**Protein kinase domain-containing protein (LOC123053332), Triticum aestivum [A0A3B6DHH9]**

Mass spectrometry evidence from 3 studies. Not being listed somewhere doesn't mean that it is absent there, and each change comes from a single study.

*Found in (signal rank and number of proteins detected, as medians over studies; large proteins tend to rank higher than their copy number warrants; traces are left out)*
* root  no. 730 of 6100 (1 study)
* wheat flour  no. 860 of 1900 (1 study)
* leaf  no. 1900 of 4100 (1 study)